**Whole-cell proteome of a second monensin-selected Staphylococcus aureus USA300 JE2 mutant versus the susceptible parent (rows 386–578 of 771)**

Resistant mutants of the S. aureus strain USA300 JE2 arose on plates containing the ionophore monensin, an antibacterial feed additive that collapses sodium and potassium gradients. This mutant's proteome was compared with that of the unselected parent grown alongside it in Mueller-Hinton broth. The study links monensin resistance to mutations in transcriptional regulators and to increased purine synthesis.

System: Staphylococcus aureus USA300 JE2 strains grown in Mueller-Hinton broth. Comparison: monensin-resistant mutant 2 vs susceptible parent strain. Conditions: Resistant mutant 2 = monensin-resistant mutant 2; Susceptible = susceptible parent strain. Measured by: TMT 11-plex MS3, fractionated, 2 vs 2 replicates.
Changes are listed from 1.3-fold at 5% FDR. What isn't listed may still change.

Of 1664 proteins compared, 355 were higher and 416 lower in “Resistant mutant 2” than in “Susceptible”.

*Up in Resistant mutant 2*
- tarI' (Ribitol-5-phosphate cytidylyltransferase 2); 1.5x, 2/2 agree, q=0.0003
- SAOUHSC_01274 (Glycerol uptake operon antiterminator regulatory protein); 1.5x, 2/2 agree, q=0.0003
- fmtA (Teichoic acid D-alanine hydrolase); 1.5x, 2/2 agree, q=0.0003
- nreC (Oxygen regulatory protein NreC); 1.5x, 2/2 agree, q=0.0003
- SAOUHSC_01265 (TIGR00282 family metallophosphoesterase); 1.5x, 2/2 agree, q=0.0003
- SAOUHSC_00605 (N-acetyltransferase domain-containing protein); 1.5x, 2/2 agree, q=0.0003
- rplP (Large ribosomal subunit protein uL16); 1.5x, 2/2 agree, q=0.0005
- SAOUHSC_02909 (DHOdehase); 1.5x, 2/2 agree, q=0.0003
- bioD (ATP-dependent dethiobiotin synthetase BioD); 1.5x, 2/2 agree, q=0.0003
- SAOUHSC_01110 (Fibrinogen-binding protein); 1.5x, 2/2 agree, q=0.02
- SAOUHSC_00236 (6-phospho-beta-glucosidase, putative); 1.5x, 2/2 agree, q=0.0003
- SAOUHSC_02980 (Isochorismatase domain-containing protein); 1.5x, 2/2 agree, q=0.002
- SAOUHSC_01199 (3-oxoacyl-[acyl-carrier-protein] reductase); 1.5x, 2/2 agree, q=0.0003
- SAOUHSC_01801 (Isocitrate dehydrogenase); 1.5x, 2/2 agree, q=0.0004
- coaW (Type II pantothenate kinase); 1.5x, 2/2 agree, q=0.0003
- SAOUHSC_00979 (N-acetyltransferase domain-containing protein); 1.5x, 2/2 agree, q=0.0004
- SAOUHSC_01285 (HTH merR-type domain-containing protein); 1.5x, 2/2 agree, q=0.0006
- groES (Co-chaperonin GroES); 1.5x, 2/2 agree, q=0.003
- SAOUHSC_01077 (DUF177 domain-containing protein); 1.5x, 2/2 agree, q=0.0004
- psuG (Pseudouridine-5'-phosphate glycosidase); 1.5x, 2/2 agree, q=0.02
- SAOUHSC_02596 (Uncharacterized protein); 1.5x, 2/2 agree, q=0.0003
- deoC (Deoxyribose-phosphate aldolase); 1.5x, 2/2 agree, q=0.0003
- SAOUHSC_00251 (ABC-2 type transporter transmembrane domain-containing protein); 1.5x, 2/2 agree, q=0.0007
- SAOUHSC_01459 (DUF4889 domain-containing protein); 1.5x, 2/2 agree, q=0.007
- SAOUHSC_00060 (PhoU domain-containing protein); 1.5x, 2/2 agree, q=0.0003
- gpmA (2,3-bisphosphoglycerate-dependent phosphoglycerate mutase); 1.5x, 2/2 agree, q=0.003
- SAOUHSC_02809 (Gluconate operon transcriptional repressor, putative); 1.4x, 2/2 agree, q=0.001
- lytR (Transcriptional regulatory protein LytR); 1.4x, 2/2 agree, q=0.0009
- rplB (Large ribosomal subunit protein uL2); 1.4x, 2/2 agree, q=0.006
- hemL2 (Glutamate-1-semialdehyde 2,1-aminomutase 2); 1.4x, 2/2 agree, q=0.0004
- SAOUHSC_01576 (Exonuclease family); 1.4x, 2/2 agree, q=0.0004
- hemC (Porphobilinogen deaminase); 1.4x, 2/2 agree, q=0.0004
- SAOUHSC_00113 (Aldehyde-alcohol dehydrogenase); 1.4x, 2/2 agree, q=0.002
- SAOUHSC_00692 (ABC transporter ATP-binding protein/permease); 1.4x, 2/2 agree, q=0.006
- SAOUHSC_00167 (Peptide ABC transporter, ATP-binding protein, putative); 1.4x, 2/2 agree, q=0.0004
- gcvT (Aminomethyltransferase); 1.4x, 2/2 agree, q=0.0004
- SAOUHSC_01314 (Response regulator transcription factor); 1.4x, 2/2 agree, q=0.0004
- SAOUHSC_02093 (UPF0435 protein SAOUHSC_02093); 1.4x, 2/2 agree, q=0.03
- pyrR (Bifunctional protein PyrR); 1.4x, 2/2 agree, q=0.0004
- SAOUHSC_01698 (CRM domain-containing protein); 1.4x, 2/2 agree, q=0.0007
- glcB (PTS system glucoside-specific EIICBA component); 1.4x, 2/2 agree, q=0.0004
- rplK (Large ribosomal subunit protein uL11); 1.4x, 2/2 agree, q=0.0004
- SAOUHSC_02723 (Glycerate kinase, putative); 1.4x, 2/2 agree, q=0.0004
- SAOUHSC_00864 (DUF86 domain-containing protein); 1.4x, 2/2 agree, q=0.0004
- SAOUHSC_01735 (ThiF domain-containing protein); 1.4x, 2/2 agree, q=0.0004
- ald1 (Alanine dehydrogenase 1); 1.4x, 2/2 agree, q=0.003
- SAOUHSC_00160 (MurR/RpiR family transcriptional regulator); 1.4x, 2/2 agree, q=0.04
- recU (Holliday junction resolvase RecU); 1.4x, 2/2 agree, q=0.001
- rplM (Large ribosomal subunit protein uL13); 1.4x, 2/2 agree, q=0.0006
- rpsS (Small ribosomal subunit protein uS19); 1.4x, 2/2 agree, q=0.003
- rpsI (Small ribosomal subunit protein uS9); 1.4x, 2/2 agree, q=0.0005
- rpsU (Small ribosomal subunit protein bS21); 1.4x, 2/2 agree, q=0.0005
- rpiA (Ribose-5-phosphate isomerase A); 1.4x, 2/2 agree, q=0.0005
- plsX (Phosphate acyltransferase); 1.4x, 2/2 agree, q=0.0005
- dltA (D-alanine--D-alanyl carrier protein ligase); 1.4x, 2/2 agree, q=0.0008
- nagD (Acid sugar phosphatase); 1.4x, 2/2 agree, q=0.0005
- rplS (Large ribosomal subunit protein bL19); 1.4x, 2/2 agree, q=0.0005
- scpB (Segregation and condensation protein B); 1.4x, 2/2 agree, q=0.0005
- SAOUHSC_00693 (Amino acid ABC transporter ATP-binding/permease protein); 1.4x, 2/2 agree, q=0.001
- tarF (Teichoic acid glycerol-phosphate transferase); 1.4x, 2/2 agree, q=0.0008
- SAOUHSC_01031 (Cytochrome d ubiquinol oxidase, subunit I, putative); 1.4x, 2/2 agree, q=0.001
- rplF (Large ribosomal subunit protein uL6); 1.4x, 2/2 agree, q=0.0005
- SAOUHSC_00105 (Phosphonate ABC transporter, substrate-binding protein, putative); 1.4x, 2/2 agree, q=0.0005
- rpsL (Small ribosomal subunit protein uS12); 1.4x, 2/2 agree, q=0.009
- SAOUHSC_02759 (DUF1307 domain-containing protein); 1.4x, 2/2 agree, q=0.01
- parE (DNA topoisomerase 4 subunit B); 1.4x, 2/2 agree, q=0.001
- SAOUHSC_00982 (Isochorismate synthase); 1.4x, 2/2 agree, q=0.0006
- tgt (Queuine tRNA-ribosyltransferase); 1.4x, 2/2 agree, q=0.0006
- SAOUHSC_01821 (N6_Mtase domain-containing protein); 1.4x, 2/2 agree, q=0.0008
- SAOUHSC_02839 (L-serine dehydratase); 1.4x, 2/2 agree, q=0.003
- SAOUHSC_01098 (DNA polymerase beta); 1.4x, 2/2 agree, q=0.0006
- SAOUHSC_00895 (Glutamate dehydrogenase); 1.4x, 2/2 agree, q=0.0006
- rplX (Large ribosomal subunit protein uL24); 1.4x, 2/2 agree, q=0.0006
- SAOUHSC_01602 (Transcriptional regulator, putative); 1.4x, 2/2 agree, q=0.006
- isdI (Heme oxygenase (staphylobilin-producing) 2); 1.4x, 2/2 agree, q=0.001
- rplV (Large ribosomal subunit protein uL22); 1.4x, 2/2 agree, q=0.0006
- mutS2 (Endonuclease MutS2); 1.4x, 2/2 agree, q=0.0006
- hptR (Transcriptional regulatory protein HptR); 1.4x, 2/2 agree, q=0.0007
- SAOUHSC_02372 (DUF2750 domain-containing protein); 1.4x, 2/2 agree, q=0.0006
- fusA (Elongation factor G); 1.4x, 2/2 agree, q=0.0006
- sucC (Succinate--CoA ligase [ADP-forming] subunit beta); 1.4x, 2/2 agree, q=0.0006
- rpsB (Small ribosomal subunit protein uS2); 1.4x, 2/2 agree, q=0.0006
- rpsD (Small ribosomal subunit protein uS4); 1.4x, 2/2 agree, q=0.003
- rpsR (Small ribosomal subunit protein bS18); 1.4x, 2/2 agree, q=0.0006
- SAOUHSC_00067 (L-lactate permease); 1.4x, 2/2 agree, q=0.0007
- rpmD (Large ribosomal subunit protein uL30); 1.4x, 2/2 agree, q=0.0009
- rplY (50S ribosomal protein L25); 1.4x, 2/2 agree, q=0.0007
- SAOUHSC_00695 (CobW C-terminal domain-containing protein); 1.4x, 2/2 agree, q=0.001
- SAOUHSC_01138 (Uncharacterized N-acetyltransferase SAOUHSC_01138); 1.4x, 2/2 agree, q=0.001
- rplW (Large ribosomal subunit protein uL23); 1.4x, 2/2 agree, q=0.0009
- udk (Uridine kinase); 1.4x, 2/2 agree, q=0.0007
- rpsC (Small ribosomal subunit protein uS3); 1.4x, 2/2 agree, q=0.0007
- thiM (Hydroxyethylthiazole kinase); 1.4x, 2/2 agree, q=0.03
- rpsQ (Small ribosomal subunit protein uS17); 1.4x, 2/2 agree, q=0.001
- cgoX (Coproporphyrinogen III oxidase); 1.4x, 2/2 agree, q=0.0007
- coaD (Phosphopantetheine adenylyltransferase); 1.4x, 2/2 agree, q=0.0007
- rpsT (Small ribosomal subunit protein bS20); 1.4x, 2/2 agree, q=0.0007

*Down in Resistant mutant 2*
- dinG (3'-5' exonuclease DinG); 2x, 2/2 agree, q=0.0001
- SAOUHSC_00617 (Uncharacterized protein); 2x, 2/2 agree, q=5e-05
- SAOUHSC_00058 (MFS domain-containing protein); 2x, 2/2 agree, q=0.0001
- sodA (Superoxide dismutase [Mn] 1); 2x, 2/2 agree, q=6e-05
- SAOUHSC_01990 (Amino acid ABC transporter, ATP-binding protein, putative); 2x, 2/2 agree, q=6e-05
- SAOUHSC_02152 (ABC transporter, ATP-binding protein, putative); 2x, 2/2 agree, q=0.0001
- SAOUHSC_00554 (SIS domain protein); 2x, 2/2 agree, q=6e-05
- rsbW (Serine-protein kinase RsbW); 1.9x, 2/2 agree, q=6e-05
- SAOUHSC_02814 (Integral membrane protein); 1.9x, 2/2 agree, q=0.0002
- SAOUHSC_00086 (Acetoin(diacetyl) reductase); 1.9x, 2/2 agree, q=0.0003
- katA (Catalase); 1.9x, 2/2 agree, q=6e-05
- SAOUHSC_00468 (RidA family protein); 1.9x, 2/2 agree, q=9e-05
- SAOUHSC_02739 (2-dehydropantoate 2-reductase); 1.9x, 2/2 agree, q=6e-05
- SAOUHSC_03022 (UPF0312 protein SAOUHSC_03022); 1.9x, 2/2 agree, q=8e-05
- mtlD (Mannitol-1-phosphate 5-dehydrogenase); 1.9x, 2/2 agree, q=0.0001
- SAOUHSC_02731 (Na_H_Exchanger domain-containing protein); 1.9x, 2/2 agree, q=8e-05
- SAOUHSC_00584 (LXG domain-containing protein); 1.9x, 2/2 agree, q=0.0003
- SAOUHSC_01978 (UPF0754 membrane protein SAOUHSC_01978); 1.9x, 2/2 agree, q=7e-05
- SAOUHSC_01384 (Phosphate-specific transport system accessory protein PhoU); 1.9x, 2/2 agree, q=0.002
- SAOUHSC_00688 (Cytokinin riboside 5'-monophosphate phosphoribohydrolase); 1.9x, 2/2 agree, q=0.0003
- SAOUHSC_00137 (ABC transporter substrate-binding protein); 1.8x, 2/2 agree, q=7e-05
- SAOUHSC_02264 (Accessory gene regulator protein C); 1.8x, 2/2 agree, q=7e-05
- SAOUHSC_02390 (Lytic regulatory protein, putative); 1.8x, 2/2 agree, q=0.004
- essD (Type VII secretion system protein EssD); 1.8x, 2/2 agree, q=0.003
- ebpS (Elastin-binding protein EbpS); 1.8x, 2/2 agree, q=0.0003
- SAOUHSC_01425 (N-acetyltransferase domain-containing protein); 1.8x, 2/2 agree, q=0.0001
- SAOUHSC_02689 (Activator of Hsp90 ATPase homologue 1/2-like C-terminal domain-containing protein); 1.8x, 2/2 agree, q=8e-05
- SAOUHSC_01114 (Fibrinogen-binding protein); 1.8x, 2/2 agree, q=0.001
- SAOUHSC_02876 (Aminotransferase); 1.8x, 2/2 agree, q=0.0001
- SAOUHSC_00376 (Phage protein); 1.8x, 2/2 agree, q=8e-05
- SAOUHSC_02150 (Thioredoxin family protein); 1.8x, 2/2 agree, q=0.0003
- guaB (Inosine-5'-monophosphate dehydrogenase); 1.8x, 2/2 agree, q=0.0001
- SAOUHSC_00729 (ABC transporter, ATP-binding protein); 1.8x, 2/2 agree, q=0.0001
- sle1 (N-acetylmuramoyl-L-alanine amidase sle1); 1.8x, 2/2 agree, q=0.0002
- SAOUHSC_00663 (N-acetyltransferase domain-containing protein); 1.8x, 2/2 agree, q=0.0004
- SAOUHSC_00190 (GP-PDE domain-containing protein); 1.8x, 2/2 agree, q=0.0001
- SAOUHSC_01326 (AA_permease domain-containing protein); 1.8x, 2/2 agree, q=0.0002
- radA (DNA repair protein RadA); 1.8x, 2/2 agree, q=9e-05
- SAOUHSC_01709 (Acetyl-CoA carboxylase, biotin carboxylase, putative); 1.8x, 2/2 agree, q=0.0001
- thyA (Thymidylate synthase); 1.7x, 2/2 agree, q=0.0001
- SAOUHSC_02402 (Mannitol-specific phosphotransferase enzyme IIA component); 1.7x, 2/2 agree, q=0.0003
- SAOUHSC_02829 (Putative NAD(P)H nitroreductase SAOUHSC_02829); 1.7x, 2/2 agree, q=0.0001
- SAOUHSC_01712 (AHS1 domain-containing protein); 1.7x, 2/2 agree, q=0.0001
- essB (Type VII secretion system protein EssB); 1.7x, 2/2 agree, q=0.0005
- SAOUHSC_01815 (UPF0173 metal-dependent hydrolase SAOUHSC_01815); 1.7x, 2/2 agree, q=0.0001
- SAOUHSC_01604 (VOC domain-containing protein); 1.7x, 2/2 agree, q=0.0001
- SAOUHSC_02146 (Peptidase C45 hydrolase domain-containing protein); 1.7x, 2/2 agree, q=0.0001
- SAOUHSC_01427 (Probable CtpA-like serine protease); 1.7x, 2/2 agree, q=0.0001
- ctaB (Protoheme IX farnesyltransferase); 1.7x, 2/2 agree, q=0.0003
- SAOUHSC_01050 (DUF4064 domain-containing protein); 1.7x, 2/2 agree, q=0.0001
- SAOUHSC_02298 (RNA polymerase sigma factor); 1.7x, 2/2 agree, q=0.0001
- hisF (Multifunctional fusion protein); 1.7x, 2/2 agree, q=0.0002
- SAOUHSC_02935 (HTH-type transcriptional regulator); 1.7x, 2/2 agree, q=0.0004
- SAOUHSC_00647 (ABC transporter ATP-binding protein); 1.7x, 2/2 agree, q=0.0001
- SAOUHSC_01799 (Sensor protein kinase WalK); 1.7x, 2/2 agree, q=0.0001
- SAOUHSC_02582 (Putative formate dehydrogenase SAOUHSC_02582); 1.7x, 2/2 agree, q=0.0005
- truB (tRNA pseudouridine synthase B); 1.7x, 2/2 agree, q=0.0001
- SAOUHSC_01257 (SDR family NAD(P)-dependent oxidoreductase); 1.7x, 2/2 agree, q=0.0001
- SAOUHSC_01025 (Uncharacterized protein); 1.7x, 2/2 agree, q=0.0001
- SAOUHSC_02447 (PKS_ER domain-containing protein); 1.7x, 2/2 agree, q=0.0001
- addB (ATP-dependent helicase/deoxyribonuclease subunit B); 1.7x, 2/2 agree, q=0.0001
- SAOUHSC_00370 (Uncharacterized protein); 1.7x, 2/2 agree, q=0.0001
- graX (Auxiliary protein GraX); 1.7x, 2/2 agree, q=0.0001
- SAOUHSC_01030 (Glutaredoxin domain-containing protein); 1.7x, 2/2 agree, q=0.009
- trxA (Thioredoxin); 1.7x, 2/2 agree, q=0.003
- lyrA (Lysostaphin resistance protein A); 1.6x, 2/2 agree, q=0.002
- SAOUHSC_02747 (DUF1801 domain-containing protein); 1.6x, 2/2 agree, q=0.0003
- SAOUHSC_02323 (Cardiolipin synthase); 1.6x, 2/2 agree, q=0.0001
- SAOUHSC_00330 (DUF1398 domain-containing protein); 1.6x, 2/2 agree, q=0.003
- SAOUHSC_02733 (Membrane protein, putative); 1.6x, 2/2 agree, q=0.0003
- SAOUHSC_00320 (FMN-dependent NADPH-azoreductase); 1.6x, 2/2 agree, q=0.0001
- SAOUHSC_01256 (Insulinase family protein); 1.6x, 2/2 agree, q=0.0001
- mraZ (Transcriptional regulator MraZ); 1.6x, 2/2 agree, q=0.0003
- esxA (Type VII secretion system extracellular protein A); 1.6x, 2/2 agree, q=0.0007
- mraY (Phospho-N-acetylmuramoyl-pentapeptide-transferase); 1.6x, 2/2 agree, q=0.0006
- aroC (Chorismate synthase); 1.6x, 2/2 agree, q=0.0002
- SAOUHSC_00538 (Haloacid dehalogenase-like hydrolase, putative); 1.6x, 2/2 agree, q=0.0003
- fdhD (Sulfur carrier protein FdhD); 1.6x, 2/2 agree, q=0.0002
- nfrA (NADPH-dependent oxidoreductase); 1.6x, 2/2 agree, q=0.0002
- SAOUHSC_01349 (Uncharacterized protein SAOUHSC_01349); 1.6x, 2/2 agree, q=0.0002
- SAOUHSC_00854 (CNNM transmembrane domain-containing protein); 1.6x, 2/2 agree, q=0.0005
- SAOUHSC_01922 (Uncharacterized protein); 1.6x, 2/2 agree, q=0.0003
- SAOUHSC_02584 (Inositol monophosphatase family protein); 1.6x, 2/2 agree, q=0.0002
- SAOUHSC_01477 (Zinc metallopeptidase); 1.6x, 2/2 agree, q=0.0003
- essC (Type VII secretion system protein EssC); 1.6x, 2/2 agree, q=0.0004
- trpC (Indole-3-glycerol phosphate synthase); 1.6x, 2/2 agree, q=0.0003
- SAOUHSC_01152 (Purine nucleoside phosphorylase); 1.6x, 2/2 agree, q=0.0002
- SAOUHSC_01254 (HTH gntR-type domain-containing protein); 1.6x, 2/2 agree, q=0.0002
- SAOUHSC_01413 (Uncharacterized protein SAOUHSC_01413); 1.6x, 2/2 agree, q=0.0002
- SAOUHSC_00531 (M20_dimer domain-containing protein); 1.6x, 2/2 agree, q=0.0002
- argG (Argininosuccinate synthase); 1.6x, 2/2 agree, q=0.0002
- SAOUHSC_02151 (Phenol-soluble modulin export ABC transporter permease subunit PmtD); 1.6x, 2/2 agree, q=0.0003
- hssR (Heme response regulator HssR); 1.6x, 2/2 agree, q=0.0002
- SAOUHSC_02891 (HTH tetR-type domain-containing protein); 1.6x, 2/2 agree, q=0.0002
- SAOUHSC_02382 (DUF393 domain-containing protein); 1.6x, 2/2 agree, q=0.0002
- SAOUHSC_01490 (DNA-binding protein HU, putative); 1.6x, 2/2 agree, q=0.0003